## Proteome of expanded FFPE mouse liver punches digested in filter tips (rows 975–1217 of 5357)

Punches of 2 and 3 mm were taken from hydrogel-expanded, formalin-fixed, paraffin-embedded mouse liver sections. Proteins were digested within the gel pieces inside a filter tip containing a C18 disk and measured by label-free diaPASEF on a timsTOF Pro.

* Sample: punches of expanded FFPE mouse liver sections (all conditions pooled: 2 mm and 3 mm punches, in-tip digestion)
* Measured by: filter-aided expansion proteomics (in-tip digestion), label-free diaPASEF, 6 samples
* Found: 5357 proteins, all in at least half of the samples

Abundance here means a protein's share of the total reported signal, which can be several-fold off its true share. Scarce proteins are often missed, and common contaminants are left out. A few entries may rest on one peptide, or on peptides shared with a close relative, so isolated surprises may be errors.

| rank | symbol | name | abundance (%) | found in |
| --- | --- | --- | --- | --- |
| 975 | Sec23b | Protein transport protein Sec23B | 0.017 | 6/6 |
| 976 | Asgr2 | Asialoglycoprotein receptor 2 | 0.017 | 6/6 |
| 977 | Psmd12 | 26S proteasome non-ATPase regulatory subunit 12 | 0.017 | 6/6 |
| 978 | Fkbp2 | Peptidyl-prolyl cis-trans isomerase FKBP2 | 0.017 | 6/6 |
| 979 | Gcat | 2-amino-3-ketobutyrate coenzyme A ligase, mitochondrial | 0.017 | 6/6 |
| 980 | Fabp5 | Fatty acid-binding protein 5 | 0.017 | 6/6 |
| 981 | Dhcr24 | Delta(24)-sterol reductase | 0.017 | 6/6 |
| 982 | Coq6 | Ubiquinone biosynthesis monooxygenase COQ6, mitochondrial | 0.017 | 6/6 |
| 983 | Psmb6 | Proteasome subunit beta type-6 | 0.017 | 6/6 |
| 984 | Col1a2 | Collagen alpha-2(I) chain | 0.017 | 6/6 |
| 985 | Sec61b | Protein transport protein Sec61 subunit beta | 0.017 | 6/6 |
| 986 | Rps28 | Small ribosomal subunit protein eS28 | 0.017 | 6/6 |
| 987 | Hnrnpd | Heterogeneous nuclear ribonucleoprotein D0 | 0.017 | 6/6 |
| 988 | Clpx | ATP-dependent clpX-like chaperone, mitochondrial | 0.017 | 6/6 |
| 989 | Hsd3b7 | 3 beta-hydroxysteroid dehydrogenase type 7 | 0.017 | 6/6 |
| 990 | Comtd1 | Catechol O-methyltransferase domain-containing protein 1 | 0.017 | 6/6 |
| 991 | Akr1e2 | 1,5-anhydro-D-fructose reductase | 0.017 | 6/6 |
| 992 | Etf1 | Eukaryotic peptide chain release factor subunit 1 | 0.017 | 6/6 |
| 993 | Enpep | Glutamyl aminopeptidase | 0.017 | 6/6 |
| 994 | Psmd8 | 26S proteasome non-ATPase regulatory subunit 8 | 0.017 | 6/6 |
| 995 | Mrpl53 | Large ribosomal subunit protein mL53 | 0.017 | 6/6 |
| 996 | Nampt | Nicotinamide phosphoribosyltransferase | 0.017 | 6/6 |
| 997 | Cand1 | Cullin-associated NEDD8-dissociated protein 1 | 0.017 | 6/6 |
| 998 | Fga | Fibrinogen alpha chain | 0.017 | 6/6 |
| 999 | Acad9 | Complex I assembly factor ACAD9, mitochondrial | 0.017 | 6/6 |
| 1000 | Dpp3 | Dipeptidyl peptidase 3 | 0.017 | 6/6 |
| 1001 | Tmed5 | Transmembrane emp24 domain-containing protein 5 | 0.017 | 6/6 |
| 1002 | Ptgr2 | Prostaglandin reductase 2 | 0.017 | 6/6 |
| 1003 | Ide | Insulin-degrading enzyme | 0.017 | 6/6 |
| 1004 | Ehd3 | EH domain-containing protein 3 | 0.017 | 6/6 |
| 1005 | Tomm70 | Mitochondrial import receptor subunit TOM70 | 0.017 | 6/6 |
| 1006 | Ndufs7 | NADH dehydrogenase [ubiquinone] iron-sulfur protein 7, mitochondrial | 0.017 | 6/6 |
| 1007 | Rpl24 | Large ribosomal subunit protein eL24 | 0.017 | 6/6 |
| 1008 | Slc67a1 | Solute carrier family 22 member 18 | 0.017 | 6/6 |
| 1009 | Hspg2 | Basement membrane-specific heparan sulfate proteoglycan core protein | 0.017 | 6/6 |
| 1010 | Ttc36 | Tetratricopeptide repeat protein 36 | 0.017 | 6/6 |
| 1011 | Ppm1b | Protein phosphatase 1B | 0.017 | 6/6 |
| 1012 | Tdo2 | Tryptophan 2,3-dioxygenase | 0.017 | 6/6 |
| 1013 | Mia3 | Transport and Golgi organization protein 1 homolog | 0.017 | 6/6 |
| 1014 | Gars1 | Glycine--tRNA ligase | 0.017 | 6/6 |
| 1015 | Pcbp2 | Poly(rC)-binding protein 2 | 0.017 | 6/6 |
| 1016 | Arf5 | ADP-ribosylation factor 5 | 0.017 | 6/6 |
| 1017 | Dglucy | D-glutamate cyclase, mitochondrial | 0.017 | 6/6 |
| 1018 | Atp6v0d1 | V-type proton ATPase subunit d 1 | 0.017 | 6/6 |
| 1019 | Cdc42bpb | Serine/threonine-protein kinase MRCK beta | 0.017 | 6/6 |
| 1020 | Gfus | GDP-L-fucose synthase | 0.017 | 6/6 |
| 1021 | Paics | Bifunctional phosphoribosylaminoimidazole carboxylase/phosphoribosylaminoimidazole succinocarboxamide synthetase | 0.017 | 6/6 |
| 1022 | Echdc2 | Enoyl-CoA hydratase domain-containing protein 2, mitochondrial | 0.017 | 6/6 |
| 1023 | Cul3 | Cullin-3 | 0.017 | 6/6 |
| 1024 | Dync1li1 | Cytoplasmic dynein 1 light intermediate chain 1 | 0.017 | 6/6 |
| 1025 | Hspa4 | Heat shock 70 kDa protein 4 | 0.017 | 6/6 |
| 1026 | Pon3 | Serum paraoxonase/lactonase 3 | 0.016 | 6/6 |
| 1027 | Sf3b1 | Splicing factor 3B subunit 1 | 0.016 | 6/6 |
| 1028 | Ppif | Peptidyl-prolyl cis-trans isomerase F, mitochondrial | 0.016 | 6/6 |
| 1029 | Hspa1b | Heat shock 70 kDa protein 1B | 0.016 | 6/6 |
| 1030 | Rab10 | Ras-related protein Rab-10 | 0.016 | 6/6 |
| 1031 | Abcf1 | ATP-binding cassette sub-family F member 1 | 0.016 | 6/6 |
| 1032 | Scd1 | Acyl-CoA desaturase 1 | 0.016 | 6/6 |
| 1033 | Gnai3 | Guanine nucleotide-binding protein G(i) subunit alpha-3 | 0.016 | 6/6 |
| 1034 | Nt5c | 5'(3')-deoxyribonucleotidase, cytosolic type | 0.016 | 6/6 |
| 1035 | Rpl36a | Large ribosomal subunit protein eL42 | 0.016 | 6/6 |
| 1036 | Rtcb | RNA-splicing ligase RtcB homolog | 0.016 | 6/6 |
| 1037 | Plg | Plasminogen | 0.016 | 6/6 |
| 1038 | Ighm | Immunoglobulin heavy constant mu | 0.016 | 6/6 |
| 1039 | Rpl35a | Large ribosomal subunit protein eL33 | 0.016 | 6/6 |
| 1040 | Atp6v1b2 | V-type proton ATPase subunit B, brain isoform | 0.016 | 6/6 |
| 1041 | Tpp2 | Tripeptidyl-peptidase 2 | 0.016 | 6/6 |
| 1042 | Dnajc3 | DnaJ homolog subfamily C member 3 | 0.016 | 6/6 |
| 1043 | Gfm1 | Elongation factor G, mitochondrial | 0.016 | 6/6 |
| 1044 | Gstt2 | Glutathione S-transferase theta-2 | 0.016 | 6/6 |
| 1045 | Hsph1 | Heat shock protein 105 kDa | 0.016 | 6/6 |
| 1046 | Ahcyl1 | S-adenosylhomocysteine hydrolase-like protein 1 | 0.016 | 6/6 |
| 1047 | Ptcd3 | Small ribosomal subunit protein mS39 | 0.016 | 6/6 |
| 1048 | Usp5 | Ubiquitin carboxyl-terminal hydrolase 5 | 0.016 | 6/6 |
| 1049 | Rpl22l1 | Ribosomal protein eL22-like 1 | 0.016 | 6/6 |
| 1050 | Fdxr | NADPH:adrenodoxin oxidoreductase, mitochondrial | 0.016 | 6/6 |
| 1051 | Rps15 | Small ribosomal subunit protein uS19 | 0.016 | 6/6 |
| 1052 | Ndufa6 | NADH dehydrogenase [ubiquinone] 1 alpha subcomplex subunit 6 | 0.016 | 6/6 |
| 1053 | Urod | Uroporphyrinogen decarboxylase | 0.016 | 6/6 |
| 1054 | Hykk | Hydroxylysine kinase | 0.016 | 6/6 |
| 1055 | Abcb7 | Iron-sulfur clusters transporter ABCB7, mitochondrial | 0.016 | 6/6 |
| 1056 | Psmd4 | 26S proteasome non-ATPase regulatory subunit 4 | 0.016 | 6/6 |
| 1057 | Tardbp | TAR DNA-binding protein 43 | 0.016 | 6/6 |
| 1058 | Myl12b | Myosin regulatory light chain 12B | 0.016 | 6/6 |
| 1059 | Ccdc47 | PAT complex subunit CCDC47 | 0.016 | 6/6 |
| 1060 | Mup17 | Major urinary protein 17 | 0.016 | 6/6 |
| 1061 | Amt | Aminomethyltransferase, mitochondrial | 0.016 | 6/6 |
| 1062 | Rad23b | UV excision repair protein RAD23 homolog B | 0.016 | 6/6 |
| 1063 | Magt1 | Dolichyl-diphosphooligosaccharide--protein glycosyltransferase subunit MAGT1 | 0.016 | 6/6 |
| 1064 | Acy1 | Aminoacylase-1 | 0.016 | 6/6 |
| 1065 | Nat2 | Arylamine N-acetyltransferase 2 | 0.016 | 6/6 |
| 1066 | Ndufb10 | NADH dehydrogenase [ubiquinone] 1 beta subcomplex subunit 10 | 0.016 | 6/6 |
| 1067 | Abce1 | ATP-binding cassette sub-family E member 1 | 0.016 | 6/6 |
| 1068 | Nsdhl | Sterol-4-alpha-carboxylate 3-dehydrogenase, decarboxylating | 0.015 | 6/6 |
| 1069 | Calu | Calumenin | 0.015 | 6/6 |
| 1070 | Gmps | GMP synthase [glutamine-hydrolyzing] | 0.015 | 6/6 |
| 1071 | Dbnl | Drebrin-like protein | 0.015 | 6/6 |
| 1072 | Aprt | Adenine phosphoribosyltransferase | 0.015 | 6/6 |
| 1073 | H2-K1 | H-2 class I histocompatibility antigen, K-B alpha chain | 0.015 | 6/6 |
| 1074 | Abcb4 | Phosphatidylcholine translocator ABCB4 | 0.015 | 6/6 |
| 1075 | Osbpl1a | Oxysterol-binding protein-related protein 1 | 0.015 | 6/6 |
| 1076 | Ssr4 | Translocon-associated protein subunit delta | 0.015 | 6/6 |
| 1077 | Atl3 | Atlastin-3 | 0.015 | 6/6 |
| 1078 | F2 | Prothrombin | 0.015 | 6/6 |
| 1079 | Fads2 | Acyl-CoA 6-desaturase | 0.015 | 6/6 |
| 1080 | Haus4 | HAUS augmin-like complex subunit 4 | 0.015 | 3/6 |
| 1081 | Upf1 | Regulator of nonsense transcripts 1 | 0.015 | 6/6 |
| 1082 | Nucb1 | Nucleobindin-1 | 0.015 | 6/6 |
| 1083 | Clic1 | Chloride intracellular channel protein 1 | 0.015 | 6/6 |
| 1084 | Hsdl2 | Hydroxysteroid dehydrogenase-like protein 2 | 0.015 | 6/6 |
| 1085 | Acsm3 | Acyl-coenzyme A synthetase ACSM3, mitochondrial | 0.015 | 6/6 |
| 1086 | Tspan15 | Tetraspanin-15 | 0.015 | 6/6 |
| 1087 | Naca | Nascent polypeptide-associated complex subunit alpha, muscle-specific form | 0.015 | 6/6 |
| 1088 | Arpc1a | Actin-related protein 2/3 complex subunit 1A | 0.015 | 6/6 |
| 1089 | Hrg | Histidine-rich glycoprotein | 0.015 | 6/6 |
| 1090 | Tmed9 | Transmembrane emp24 domain-containing protein 9 | 0.015 | 6/6 |
| 1091 | Acot13 | Acyl-coenzyme A thioesterase 13 | 0.015 | 6/6 |
| 1092 | Abcf3 | ATP-binding cassette sub-family F member 3 | 0.015 | 6/6 |
| 1093 | Sirt5 | NAD-dependent protein deacylase sirtuin-5, mitochondrial | 0.015 | 6/6 |
| 1094 | Ehmt2 | Histone-lysine N-methyltransferase EHMT2 | 0.015 | 6/6 |
| 1095 | Tmem14c | Transmembrane protein 14C | 0.015 | 6/6 |
| 1096 | Cyb5b | Cytochrome b5 type B | 0.015 | 6/6 |
| 1097 | Nipsnap3b | Protein NipSnap homolog 3B | 0.015 | 6/6 |
| 1098 | Naxe | NAD(P)H-hydrate epimerase | 0.015 | 6/6 |
| 1099 | Rc3h1 | Roquin-1 | 0.015 | 6/6 |
| 1100 | Afg3l2 | Mitochondrial inner membrane m-AAA protease component AFG3L2 | 0.015 | 6/6 |
| 1101 | Itpa | Inosine triphosphate pyrophosphatase | 0.015 | 6/6 |
| 1102 | Ttll4 | Tubulin monoglutamylase TTLL4 | 0.015 | 6/6 |
| 1103 | Pgm3 | Phosphoacetylglucosamine mutase | 0.015 | 6/6 |
| 1104 | Hacd3 | Very-long-chain (3R)-3-hydroxyacyl-CoA dehydratase 3 | 0.015 | 6/6 |
| 1105 | Retsat | All-trans-retinol 13,14-reductase | 0.015 | 6/6 |
| 1106 | Ufc1 | Ubiquitin-fold modifier-conjugating enzyme 1 | 0.015 | 6/6 |
| 1107 | Srprb | Signal recognition particle receptor subunit beta | 0.015 | 6/6 |
| 1108 | Slc25a42 | Mitochondrial coenzyme A transporter SLC25A42 | 0.015 | 6/6 |
| 1109 | Acacb | Acetyl-CoA carboxylase 2 | 0.015 | 6/6 |
| 1110 | Mob1b | MOB kinase activator 1B | 0.015 | 6/6 |
| 1111 | Nono | Non-POU domain-containing octamer-binding protein | 0.015 | 6/6 |
| 1112 | Mars1 | Methionine--tRNA ligase, cytoplasmic | 0.015 | 6/6 |
| 1113 | Plcb1 | 1-phosphatidylinositol 4,5-bisphosphate phosphodiesterase beta-1 | 0.015 | 6/6 |
| 1114 | Ears2 | Nondiscriminating glutamyl-tRNA synthetase EARS2, mitochondrial | 0.015 | 6/6 |
| 1115 | Septin9 | Septin-9 | 0.015 | 6/6 |
| 1116 | Nlrx1 | NLR family member X1 | 0.015 | 6/6 |
| 1117 | Myo6 | Unconventional myosin-VI | 0.015 | 6/6 |
| 1118 | Gsta4 | Glutathione S-transferase A4 | 0.015 | 6/6 |
| 1119 | Serpina1e | Alpha-1-antitrypsin 1-5 | 0.015 | 6/6 |
| 1120 | Glce | D-glucuronyl C5-epimerase | 0.015 | 6/6 |
| 1121 | Lima1 | LIM domain and actin-binding protein 1 | 0.015 | 6/6 |
| 1122 | Gphn | Gephyrin | 0.014 | 6/6 |
| 1123 | Pura | Transcriptional activator protein Pur-alpha | 0.014 | 6/6 |
| 1124 | Scrn2 | Secernin-2 | 0.014 | 6/6 |
| 1125 | Apob | Apolipoprotein B-100 | 0.014 | 6/6 |
| 1126 | Ctnnb1 | Catenin beta-1 | 0.014 | 6/6 |
| 1127 | Tmem30a | Cell cycle control protein 50A | 0.014 | 6/6 |
| 1128 | Cpne1 | Copine-1 | 0.014 | 6/6 |
| 1129 | Psma7 | Proteasome subunit alpha type-7 | 0.014 | 6/6 |
| 1130 | Ola1 | Obg-like ATPase 1 | 0.014 | 6/6 |
| 1131 | Nat8f2 | N-acetyltransferase family 8 member 2 | 0.014 | 6/6 |
| 1132 | Hnrnpab | Heterogeneous nuclear ribonucleoprotein A/B | 0.014 | 6/6 |
| 1133 | Col6a1 | Collagen alpha-1(VI) chain | 0.014 | 6/6 |
| 1134 | Vapb | Vesicle-associated membrane protein-associated protein B | 0.014 | 6/6 |
| 1135 | Acsf3 | Malonate--CoA ligase ACSF3, mitochondrial | 0.014 | 6/6 |
| 1136 | Cdc42 | Cell division control protein 42 homolog | 0.014 | 6/6 |
| 1137 | Psmb3 | Proteasome subunit beta type-3 | 0.014 | 6/6 |
| 1138 | Tmem214 | Transmembrane protein 214 | 0.014 | 6/6 |
| 1139 | Gmppb | Mannose-1-phosphate guanylyltransferase catalytic subunit beta | 0.014 | 6/6 |
| 1140 | C4b | Complement C4-B | 0.014 | 6/6 |
| 1141 | Ndufb9 | NADH dehydrogenase [ubiquinone] 1 beta subcomplex subunit 9 | 0.014 | 6/6 |
| 1142 | H2-D1 | H-2 class I histocompatibility antigen, D-B alpha chain | 0.014 | 6/6 |
| 1143 | Pex5 | Peroxisomal targeting signal 1 receptor | 0.014 | 6/6 |
| 1144 | Sec62 | Translocation protein SEC62 | 0.014 | 6/6 |
| 1145 | Ube2n | Ubiquitin-conjugating enzyme E2 N | 0.014 | 6/6 |
| 1146 | Rab8a | Ras-related protein Rab-8A | 0.014 | 6/6 |
| 1147 | Adss2 | Adenylosuccinate synthetase isozyme 2 | 0.014 | 6/6 |
| 1148 | Abca1 | Phospholipid-transporting ATPase ABCA1 | 0.014 | 6/6 |
| 1149 | Akr1c18 | Aldo-keto reductase family 1 member C18 | 0.014 | 6/6 |
| 1150 | Rps26 | Small ribosomal subunit protein eS26 | 0.014 | 6/6 |
| 1151 | Rpl37a | Large ribosomal subunit protein eL43 | 0.014 | 6/6 |
| 1152 | Capn2 | Calpain-2 catalytic subunit | 0.014 | 6/6 |
| 1153 | Eif3l | Eukaryotic translation initiation factor 3 subunit L | 0.014 | 6/6 |
| 1154 | Mecr | Enoyl-[acyl-carrier-protein] reductase, mitochondrial | 0.014 | 6/6 |
| 1155 | Anpep | Aminopeptidase N | 0.014 | 6/6 |
| 1156 | Ubqln1 | Ubiquilin-1 | 0.014 | 6/6 |
| 1157 | Tango2 | Transport and Golgi organization 2 homolog | 0.014 | 6/6 |
| 1158 | Vwa5a | von Willebrand factor A domain-containing protein 5A | 0.014 | 6/6 |
| 1159 | Ldhb | L-lactate dehydrogenase B chain | 0.014 | 6/6 |
| 1160 | Msn | Moesin | 0.014 | 6/6 |
| 1161 | Isoc1 | Isochorismatase domain-containing protein 1 | 0.014 | 6/6 |
| 1162 | Hdgf | Hepatoma-derived growth factor | 0.014 | 6/6 |
| 1163 | Pdzk1 | Na(+)/H(+) exchange regulatory cofactor NHE-RF3 | 0.014 | 6/6 |
| 1164 | Cotl1 | Coactosin-like protein | 0.014 | 6/6 |
| 1165 | Fabp2 | Fatty acid-binding protein, intestinal | 0.014 | 6/6 |
| 1166 | Pcyt1a | Choline-phosphate cytidylyltransferase A | 0.014 | 6/6 |
| 1167 | Rnf31 | E3 ubiquitin-protein ligase RNF31 | 0.014 | 6/6 |
| 1168 | Ube2l3 | Ubiquitin-conjugating enzyme E2 L3 | 0.014 | 6/6 |
| 1169 | Acss3 | Acyl-CoA synthetase short-chain family member 3, mitochondrial | 0.014 | 6/6 |
| 1170 | Abcc6 | ATP-binding cassette sub-family C member 6 | 0.014 | 6/6 |
| 1171 | Hgs | Hepatocyte growth factor-regulated tyrosine kinase substrate | 0.014 | 6/6 |
| 1172 | Slc38a4 | Sodium-coupled neutral amino acid transporter 4 | 0.014 | 6/6 |
| 1173 | Cyp8b1 | 7-alpha-hydroxycholest-4-en-3-one 12-alpha-hydroxylase | 0.014 | 6/6 |
| 1174 | Parp9 | Protein mono-ADP-ribosyltransferase PARP9 | 0.014 | 6/6 |
| 1175 | Pctp | Phosphatidylcholine transfer protein | 0.014 | 6/6 |
| 1176 | Mrps27 | Small ribosomal subunit protein mS27 | 0.014 | 6/6 |
| 1177 | Dhrs11 | Dehydrogenase/reductase SDR family member 11 | 0.014 | 6/6 |
| 1178 | Dnm2 | Dynamin-2 | 0.014 | 6/6 |
| 1179 | Slc4a1 | Band 3 anion transport protein | 0.014 | 6/6 |
| 1180 | Ywhah | 14-3-3 protein eta | 0.014 | 6/6 |
| 1181 | Ddx6 | Probable ATP-dependent RNA helicase DDX6 | 0.014 | 6/6 |
| 1182 | Ythdf3 | YTH domain-containing family protein 3 | 0.014 | 6/6 |
| 1183 | Nomo1 | BOS complex subunit NOMO1 | 0.014 | 6/6 |
| 1184 | Supt16h | FACT complex subunit SPT16 | 0.014 | 6/6 |
| 1185 | Mvp | Major vault protein | 0.014 | 6/6 |
| 1186 | Rab5c | Ras-related protein Rab-5C | 0.014 | 6/6 |
| 1187 | Uqcrh | Cytochrome b-c1 complex subunit 6, mitochondrial | 0.014 | 6/6 |
| 1188 | Ceacam1 | Cell adhesion molecule CEACAM1 | 0.014 | 6/6 |
| 1189 | Agpat2 | 1-acyl-sn-glycerol-3-phosphate acyltransferase beta | 0.014 | 6/6 |
| 1190 | Ggcx | Vitamin K-dependent gamma-carboxylase | 0.014 | 6/6 |
| 1191 | Gart | Trifunctional purine biosynthetic protein adenosine-3 | 0.014 | 6/6 |
| 1192 | Anxa11 | Annexin A11 | 0.013 | 6/6 |
| 1193 | RTRAF | RNA transcription, translation and transport factor protein | 0.013 | 6/6 |
| 1194 | Hsd3b4 | NADPH-dependent 3-keto-steroid reductase Hsd3b4 | 0.013 | 6/6 |
| 1195 | Cyp2d11 | Cytochrome P450 2D11 | 0.013 | 6/6 |
| 1196 | Pgrmc2 | Membrane-associated progesterone receptor component 2 | 0.013 | 6/6 |
| 1197 | Ndufaf1 | Complex I intermediate-associated protein 30, mitochondrial | 0.013 | 6/6 |
| 1198 | Eif1ax | Eukaryotic translation initiation factor 1A, X-chromosomal | 0.013 | 6/6 |
| 1199 | Vat1 | Synaptic vesicle membrane protein VAT-1 homolog | 0.013 | 6/6 |
| 1200 | Poldip2 | Polymerase delta-interacting protein 2 | 0.013 | 6/6 |
| 1201 | Septin7 | Septin-7 | 0.013 | 6/6 |
| 1202 | Hp1bp3 | Heterochromatin protein 1-binding protein 3 | 0.013 | 6/6 |
| 1203 | Ppm1a | Protein phosphatase 1A | 0.013 | 6/6 |
| 1204 | Myg1 | MYG1 exonuclease | 0.013 | 6/6 |
| 1205 | Nf1 | Neurofibromin | 0.013 | 3/6 |
| 1206 | Tubb5 | Tubulin beta-5 chain | 0.013 | 6/6 |
| 1207 | Lta4h | Leukotriene A-4 hydrolase | 0.013 | 6/6 |
| 1208 | Ufl1 | E3 UFM1-protein ligase 1 | 0.013 | 6/6 |
| 1209 | Slc10a1 | Hepatic sodium/bile acid cotransporter | 0.013 | 6/6 |
| 1210 | Psd4 | PH and SEC7 domain-containing protein 4 | 0.013 | 6/6 |
| 1211 | Atg7 | Ubiquitin-like modifier-activating enzyme ATG7 | 0.013 | 6/6 |
| 1212 | Ndufs6 | NADH dehydrogenase [ubiquinone] iron-sulfur protein 6, mitochondrial | 0.013 | 6/6 |
| 1213 | Col6a2 | Collagen alpha-2(VI) chain | 0.013 | 6/6 |
| 1214 | Gusb | Beta-glucuronidase | 0.013 | 6/6 |
| 1215 | Abhd11 | sn-1-specific diacylglycerol lipase ABHD11 | 0.013 | 6/6 |
| 1216 | Nop56 | Nucleolar protein 56 | 0.013 | 6/6 |
| 1217 | Dnaja2 | DnaJ homolog subfamily A member 2 | 0.013 | 6/6 |